**Proteome of Deinococcus radiodurans ground-control cells after a year of desiccated storage and brief recovery in medium (rows 1–289 of 1446)**

Deinococcus radiodurans is a bacterium highly resistant to radiation and desiccation. In this study, dried cell layers were flown outside the International Space Station for a year. These samples are the matching ground controls, dried on aluminium plates and kept in a desiccator for the same period, then rehydrated in rich tryptone–glucose–beef extract medium for 2 hours before the cells were washed and their proteins extracted.

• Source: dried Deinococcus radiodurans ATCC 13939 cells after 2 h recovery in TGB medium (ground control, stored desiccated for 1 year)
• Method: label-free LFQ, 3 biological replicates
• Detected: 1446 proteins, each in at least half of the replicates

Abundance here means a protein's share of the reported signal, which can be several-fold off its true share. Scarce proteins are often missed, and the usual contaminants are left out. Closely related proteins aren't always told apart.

Outer membrane protein SlpA (slpA): 110000 ppm; SLH family protein (DR_1124): 36000 ppm; Hexagonally packed intermediate-layer surface protein (hpi): 33000 ppm; Chaperonin GroEL (groEL): 27000 ppm; Pilin, type IV, putative (DR_0548): 24000 ppm; Elongation factor Tu (tufA): 20000 ppm; Small ribosomal subunit protein uS2 (rpsB): 16000 ppm; Large ribosomal subunit protein uL6 (rplF): 16000 ppm.
Large ribosomal subunit protein uL4 (rplD): 15000 ppm; Large ribosomal subunit protein uL22 (rplV): 15000 ppm; Large ribosomal subunit protein uL5 (rplE): 14000 ppm; Small ribosomal subunit protein uS3 (rpsC): 13000 ppm; Large ribosomal subunit protein uL15 (rplO): 13000 ppm; Ribosomal protein S1, putative (DR_1983): 13000 ppm; Probable ABC transporter-binding protein DR_1571 (DR_1571): 12000 ppm; Small ribosomal subunit protein uS4 (rpsD): 11000 ppm.
Small ribosomal subunit protein uS8 (rpsH): 11000 ppm; Large ribosomal subunit protein uL2 (rplB): 11000 ppm; Small ribosomal subunit protein uS5 (rpsE): 11000 ppm; Small ribosomal subunit protein uS7 (rpsG): 9900 ppm; S-layer-like array-related protein (DR_1185): 9600 ppm; Outer membrane protein (DR_0379): 8900 ppm; Small ribosomal subunit protein uS13 (rpsM): 8400 ppm; Small ribosomal subunit protein uS9 (rpsI): 7400 ppm.
Large ribosomal subunit protein uL3 (rplC): 7400 ppm; Large ribosomal subunit protein uL13 (rplM): 7300 ppm; Large ribosomal subunit protein uL1 (rplA): 7200 ppm; Isocitrate dehydrogenase (DR_1540): 6700 ppm; Uncharacterized protein DR_1314 (DR_1314): 6300 ppm; Elongation factor Ts (tsf): 6200 ppm; Large ribosomal subunit protein bL19 (rplS): 6000 ppm; Large ribosomal subunit protein bL21 (rplU): 5700 ppm.
AlgP-related protein (DR_1480): 5400 ppm; Large ribosomal subunit protein uL14 (rplN): 5300 ppm; Chaperone protein DnaK (dnaK): 5200 ppm; Small ribosomal subunit protein uS11 (rpsK): 5200 ppm; Elongation factor G (fusA): 5100 ppm; Glyceraldehyde-3-phosphate dehydrogenase (DR_1343): 5100 ppm; Peptide ABC transporter, periplasmic peptide-binding protein, putative (DR_0363): 4700 ppm; Co-chaperonin GroES (groES): 4500 ppm.
Thiosulfate sulfurtransferase (DR_0217): 4400 ppm; Large ribosomal subunit protein bL17 (rplQ): 4300 ppm; DNA-directed RNA polymerase subunit beta (rpoB): 4000 ppm; DNA-directed RNA polymerase subunit beta' (rpoC): 3900 ppm; Membrane lipoprotein (DR_2070): 3900 ppm; Uncharacterized protein DR_A0282 (DR_A0282): 3800 ppm; Trigger factor (tig): 3800 ppm; Citrate synthase (gltA): 3800 ppm.
Outer membrane protein beta-barrel domain-containing protein (DR_0972): 3700 ppm; Large ribosomal subunit protein uL24 (rplX): 3700 ppm; Catalase (katA): 3700 ppm; Organic solvent tolerance-like N-terminal domain-containing protein (DR_2319): 3600 ppm; Cysteine--tRNA ligase (cysS): 3400 ppm; Large ribosomal subunit protein uL23 (rplW): 3400 ppm; Uncharacterized protein (DR_2527): 3400 ppm; DUF4139 domain-containing protein (DR_0969): 3400 ppm.
Pyruvate dehydrogenase E1 component (DR_0257): 3300 ppm; 5`-nucleotidase family protein (DR_0505): 3300 ppm; ABC transporter, periplasmic substrate-binding protein, putative (DR_1655): 3300 ppm; Extracellular solute binding protein, family 5 (DR_0986): 3200 ppm; Nucleoside diphosphate kinase (ndk): 3200 ppm; Small ribosomal subunit protein uS10 (rpsJ): 3200 ppm; Yellow-related protein (DR_1790): 3100 ppm; Large ribosomal subunit protein uL11 (rplK): 3100 ppm.
Probable subtilase-type serine protease DR_A0283 (DR_A0283): 3100 ppm; Large ribosomal subunit protein bL20 (rplT): 3100 ppm; NADH dehydrogenase II (DR_0950): 3000 ppm; Iron ABC transporter, periplasmic substrate-binding protein, putative (DR_2588): 2900 ppm; Uncharacterized protein (DR_1447): 2800 ppm; Branched-chain amino acid ABC transporter, periplasmic amino acid-binding protein (DR_1038): 2700 ppm; Fructose-bisphosphate aldolase (DR_1589): 2600 ppm; S-layer-like array-related protein (DR_0383): 2600 ppm.
Enoyl-acyl carrier protein reductase (DR_1967): 2500 ppm; Acyl-CoA dehydrogenase, putative (DR_2361): 2500 ppm; Succinate--CoA ligase [ADP-forming] subunit beta (sucC): 2500 ppm; Copper amine oxidase-like N-terminal domain-containing protein (DR_1699): 2500 ppm; YbjN domain-containing protein (DR_1245): 2400 ppm; V-type ATP synthase alpha chain (atpA): 2400 ppm; Large ribosomal subunit protein uL18 (rplR): 2400 ppm; Enolase (eno): 2300 ppm.
Elongation factor P (efp): 2300 ppm; 2-oxoglutarate dehydrogenase, dihydrolipoamide succinyltransferase E2 component (DR_0083): 2300 ppm; DNA-binding protein HU (hup): 2300 ppm; Uncharacterized protein (DR_1768): 2300 ppm; Small ribosomal subunit protein bS16 (rpsP): 2300 ppm; Probable 3-hydroxyacyl-CoA dehydrogenase (DR_2477): 2200 ppm; Uncharacterized protein (DR_0864): 2200 ppm; Cell division protein FtsZ (DR_0631): 2200 ppm.
Metal binding protein, putative (DR_B0007): 2100 ppm; DNA protection during starvation protein 1 (dps1): 2100 ppm; Tellurium resistance protein TerD (DR_2221): 2000 ppm; Glycine--tRNA ligase (glyQS): 1900 ppm; Small ribosomal subunit protein bS20 (rpsT): 1900 ppm; Maltose ABC transporter, periplasmic maltose-binding protein (DR_0561): 1900 ppm; Large ribosomal subunit protein bL28 (rpmB): 1800 ppm; Probable type IV piliation system protein DR_0774 (DR_0774): 1800 ppm.
Translation initiation factor IF-3 (infC): 1800 ppm; Small ribosomal subunit protein bS18 (rpsR): 1700 ppm; Small ribosomal subunit protein uS17 (rpsQ): 1700 ppm; V-type ATP synthase subunit E (atpE): 1700 ppm; Uncharacterized protein (DR_1748): 1700 ppm; Endoglucanase, putative (DR_0229): 1700 ppm; GTPase HflX (hflX): 1700 ppm; NAD(P)-binding domain-containing protein (DR_0011): 1600 ppm.
PrcB C-terminal domain-containing protein (DR_1623): 1600 ppm; Small ribosomal subunit protein uS19 (rpsS): 1600 ppm; V-type ATP synthase subunit C (atpC): 1600 ppm; Protein DR_1172 (DR_1172): 1600 ppm; V-type ATP synthase beta chain (atpB): 1600 ppm; CHRD domain-containing protein (DR_0644): 1500 ppm; GTPase Der (der): 1500 ppm; Uncharacterized protein (DR_A0141): 1500 ppm.
Lon protease (lon): 1500 ppm; 2`,3`-cyclic-nucleotide 2`-phosphodiesterase (DR_1736): 1500 ppm; Copper-binding protein MbnP-like domain-containing protein (DR_A0302): 1500 ppm; Peptidylprolyl isomerase (DR_0071): 1400 ppm; Malate dehydrogenase (mdh): 1400 ppm; Large ribosomal subunit protein bL27 (rpmA): 1400 ppm; Glycerol kinase (glpK): 1400 ppm; DNA gyrase, subunit A (DR_1913): 1400 ppm.
SLH domain-containing protein (DR_0115): 1400 ppm; Extracellular nuclease, putative (DR_B0067): 1400 ppm; Small ribosomal subunit protein uS14 (rpsN): 1400 ppm; Thioredoxin-like fold domain-containing protein (DR_0753): 1400 ppm; Coenzyme Q-binding protein COQ10 START domain-containing protein (DR_2377): 1400 ppm; Site-determining protein (DR_0752): 1300 ppm; ABC transporter, ATP-binding protein, Ycf16 family (DR_2107): 1300 ppm; DNA-directed RNA polymerase subunit alpha (rpoA): 1200 ppm.
ATP-dependent Clp protease proteolytic subunit (clpP): 1200 ppm; Large ribosomal subunit protein uL10 (rplJ): 1200 ppm; Phage holin family protein (DR_0863): 1200 ppm; Electron transfer flavoprotein, beta subunit (DR_0971): 1200 ppm; Signal recognition particle protein (DR_1836): 1200 ppm; ATP-dependent RNA helicase, putative (DR_0335): 1200 ppm; DNA gyrase, subunit B (DR_0906): 1200 ppm; Ketol-acid reductoisomerase (NADP(+)) (ilvC): 1100 ppm.
Transcription termination/antitermination protein NusA (nusA): 1100 ppm; Large ribosomal subunit protein uL16 (rplP): 1100 ppm; Serine hydroxymethyltransferase (glyA): 1100 ppm; Polyribonucleotide nucleotidyltransferase (pnp): 1100 ppm; GTP-binding elongation factor family protein TypA/BipA (DR_1198): 1100 ppm; Uncharacterized protein (DR_1448): 1100 ppm; Uncharacterized protein (DR_1755): 1100 ppm; Adenylosuccinate lyase (purB): 1100 ppm.
Succinate dehydrogenase, flavoprotein subunit (DR_0952): 1100 ppm; Translation initiation factor IF-2 (infB): 1100 ppm; Small ribosomal subunit protein uS12 (rpsL): 1100 ppm; S-adenosylmethionine:tRNA ribosyltransferase-isomerase (queA): 1000 ppm; Aconitate hydratase A (acn): 1000 ppm; Ribonuclease R (rnr): 1000 ppm; 3-oxoacyl-acyl carrier protein reductase (DR_1943): 990 ppm; Glycerol-3-phosphate dehydrogenase (DR_1019): 990 ppm.
ABC transporter, periplasmic substrate-binding protein, putative (DR_1277): 990 ppm; Chaperone protein ClpB (clpB): 990 ppm; Aminopeptidase (DR_2188): 970 ppm; Thymidine diphosphoglucose 4,6-dehydratase (DR_A0041): 960 ppm; Protein GrpE (grpE): 960 ppm; 2-oxoglutarate dehydrogenase, E1 component (DR_0287): 960 ppm; S1 motif domain-containing protein (DR_1754): 950 ppm; Potassium channel, beta subunit, putative (DR_2317): 940 ppm.
Peptidyl-prolyl cis-trans isomerase, cyclophilin-type (DR_0237): 940 ppm; V-type ATP synthase subunit D (atpD): 930 ppm; Single-stranded DNA-binding protein (ssb): 920 ppm; Protein translocase subunit SecA (secA): 910 ppm; Large ribosomal subunit protein bL9 (rplI): 910 ppm; DNA repair protein RecN (recN): 910 ppm; Desiccation/radiation resistance protein DR_1769 (DR_1769): 900 ppm; Pyruvate kinase (DR_2635): 900 ppm.
UDP-glucose 4-epimerase, putative (DR_0711): 900 ppm; Carboxyl-terminal protease, putative (DR_1551): 890 ppm; Sulfate adenylyltransferase (sat): 890 ppm; ATP-dependent Clp protease ATP-binding subunit ClpX (clpX): 880 ppm; Flavin monoamine oxidase-related protein (DR_A0274): 880 ppm; DNA-binding response regulator (DR_2418): 870 ppm; Glutamine synthase (DR_2033): 860 ppm; Uncharacterized protein (DR_2310): 860 ppm.
Electron transfer flavoprotein, alpha subunit (DR_0970): 850 ppm; Uncharacterized protein (DR_A0281): 850 ppm; Cob(I)alamin adenosyltransferase (DR_B0008): 850 ppm; Uncharacterized protein DR_0269 (DR_0269): 850 ppm; Pit accessory protein (DR_0924): 840 ppm; Lysine--tRNA ligase (lysS): 840 ppm; Aspartate--tRNA(Asp) ligase (aspS1): 810 ppm; Acetyltransferase component of pyruvate dehydrogenase complex (DR_0256): 810 ppm.
Toxic anion resistance protein (DR_1127): 810 ppm; Fumarate hydratase class II (fumC): 810 ppm; Uncharacterized protein (DR_0582): 800 ppm; Iron ABC transporter, periplasmic substrate-binding protein (DR_B0125): 780 ppm; 5-methylthioadenosine/S-adenosylhomocysteine nucleosidase (DR_1451): 770 ppm; GTPase Era (era): 770 ppm; Ferredoxin-nitrite reductase (DR_A0013): 760 ppm; Fe-S cluster assembly protein SufB (DR_2106): 760 ppm.
Response regulator (DR_0743): 760 ppm; PhoH-related protein (DR_1988): 760 ppm; Uncharacterized protein (DR_0459): 750 ppm; Protein RecA (recA): 740 ppm; Uncharacterized protein (DR_0988): 740 ppm; Phage shock protein A homolog (DR_1473): 740 ppm; Methionine--tRNA ligase (metG): 730 ppm; Uncharacterized protein (DR_1422): 730 ppm.
Uridylate kinase (pyrH): 730 ppm; Fe-S cluster assembly protein SufD (DR_2101): 720 ppm; Acetyl-CoA acetyltransferase (DR_2480): 720 ppm; Outer membrane protein beta-barrel domain-containing protein (DR_0116): 720 ppm; VWFA domain-containing protein (DR_A0331): 720 ppm; Peptide ABC transporter, ATP-binding protein (DR_1567): 710 ppm; Porphobilinogen deaminase (hemC): 710 ppm; Tetratricopeptide repeat family protein (DR_0937): 710 ppm.
Probable transcriptional regulatory protein DR_2548 (DR_2548): 700 ppm; Transketolase (DR_2256): 690 ppm; Uncharacterized protein (DR_0831): 690 ppm; Transcription elongation factor (DR_1970): 680 ppm; Serine--tRNA ligase (serS): 680 ppm; Polyphosphate kinase-2-related domain-containing protein (DR_0132): 670 ppm; Succinate--CoA ligase (DR_1248): 660 ppm; Uncharacterized protein DR_0888 (DR_0888): 660 ppm.
PsbP C-terminal domain-containing protein (DR_1242): 650 ppm; RNA-binding S4 domain-containing protein (DR_0787): 640 ppm; Threonine--tRNA ligase (thrS): 640 ppm; Catalase (DR_A0259): 640 ppm; Protease, putative (DR_1598): 620 ppm; Glucose-6-phosphate 1-dehydrogenase (DR_1596): 620 ppm; DUF11 domain-containing protein (DR_1708): 610 ppm; Large ribosomal subunit protein bL12 (rplL): 610 ppm.
Bacterial Ig domain-containing protein (DR_2528): 610 ppm; 6-phosphogluconate dehydrogenase (DR_1595): 610 ppm; FecR protein domain-containing protein (DR_1634): 600 ppm; Proline--tRNA ligase (proS): 600 ppm; Probable 2,3-bisphosphoglycerate-independent phosphoglycerate mutase (apgM): 590 ppm; Amino acid ABC transporter, periplasmic amino acid-binding protein (DR_0564): 580 ppm; Aspartate--tRNA(Asp/Asn) ligase (aspS2): 580 ppm; B-cell receptor associated protein-related protein (DR_0482): 580 ppm.
NADPH quinone oxidoreductase, putative (DR_1061): 580 ppm; FemA-related protein (DR_1062): 570 ppm; Probable manganese-dependent inorganic pyrophosphatase (ppaC): 560 ppm; Ribosome-binding ATPase YchF (DR_1386): 560 ppm; ABC transporter, periplasmic substrate-binding protein, solute-binding family 1 (DR_0262): 560 ppm; Small ribosomal subunit protein bS6 (rpsF): 560 ppm; Gliding motility protein (DR_0853): 560 ppm; Transcription termination/antitermination protein NusG (nusG): 550 ppm.
Glutamine--tRNA ligase (glnS): 550 ppm; N-acetyltransferase domain-containing protein (DR_0797): 550 ppm; Extracellular solute-binding protein, family 5 (DR_1290): 550 ppm; ArgE/DapE/Acy1 family protein (DR_2025): 540 ppm; Endopeptidase IV-related protein (DR_2096): 540 ppm; Inosine-5`-monophosphate dehydrogenase (DR_1878): 540 ppm; Thioredoxin reductase (DR_1982): 540 ppm; Extracellular solute-binding protein, family 5 (DR_1955): 540 ppm.
Superoxide dismutase [Mn] (sodA): 530 ppm; Glutamine--fructose-6-phosphate aminotransferase [isomerizing] (glmS): 530 ppm; Glucose-1-phosphate thymidylyltransferase (DR_A0042): 530 ppm; Alanine--tRNA ligase (alaS): 530 ppm; Large ribosomal subunit protein bL25 (rplY): 530 ppm; Probable transaldolase (tal): 520 ppm; Hemin ABC transporter, periplasmic hemin-binding protein, putative (DR_B0014): 520 ppm; Succinate dehydrogenase, iron-sulfur subunit (DR_0951): 520 ppm.
Uncharacterized protein (DR_1231): 510 ppm; Signal recognition particle receptor FtsY (ftsY): 510 ppm; Enoyl-CoA hydratase, putative (DR_0114): 510 ppm; Small ribosomal subunit protein uS15 (rpsO): 500 ppm; Histidine utilization repressor HutC, putative (DR_0265): 500 ppm; Peptide ABC transporter, ATP-binding protein (DR_1568): 500 ppm; S-layer-like array-related protein (DR_1115): 500 ppm; ATP-dependent Clp protease, ATP-binding subunit ClpC (DR_1117): 490 ppm.
Uncharacterized protein (DR_B0041): 490 ppm; DNA mismatch repair protein MutS, putative (DR_1976): 490 ppm; Roadblock/LAMTOR2 domain-containing protein (DR_2180): 490 ppm; Ferredoxin/ferredoxin--NADP reductase, putative (DR_0496): 480 ppm; LPS-assembly protein LptD (DR_0573): 480 ppm; ABC transporter, periplasmic substrate-binding protein, putative (DR_A0135): 480 ppm; Preprotein translocase, SecY subunit (DR_2116): 480 ppm; Uncharacterized protein (DR_0940): 480 ppm.
DNA damage response protein D (ddrD): 480 ppm; 3-oxoacyl-[acyl-carrier-protein] synthase 2 (DR_1941): 480 ppm; Lipoprotein (DR_1654): 470 ppm; G5 domain-containing protein (DR_0009): 470 ppm; Oligopeptidase A (DR_1659): 470 ppm; ATP-dependent zinc metalloprotease FtsH (ftsH): 470 ppm; Amino acid ABC transporter, periplasmic amino acid-binding protein (DR_2278): 460 ppm; Immunogenic protein (DR_1649): 450 ppm.
Acyl-CoA dehydrogenase (DR_1318): 450 ppm; Branched-chain amino acid ABC transporter, periplasmic amino acid-binding protein, putative (DR_0788): 450 ppm; Purine-nucleoside phosphorylase (DR_2166): 440 ppm; Valine--tRNA ligase (valS): 440 ppm; Transcriptional repressor, TetR family (DR_2396): 440 ppm; Putative 4-hydroxy-4-methyl-2-oxoglutarate aldolase (DR_0859): 440 ppm; Adenylyl-sulfate kinase (cysC): 440 ppm; NYN domain-containing protein (DR_1997): 430 ppm.
Mannose-1-phosphate guanylyltransferase (DR_A0032): 430 ppm.

The most abundant proteins are cell-envelope components: the outer membrane protein SlpA, the hexagonally packed intermediate-layer protein Hpi and an SLH family protein. These belong to the thick, multilayered envelope of this bacterium. Below them the list holds the usual core of a growing cell, including ribosomal proteins, elongation factors Tu, Ts and G, and the chaperones GroEL, GroES and DnaK, along with the catalase KatA.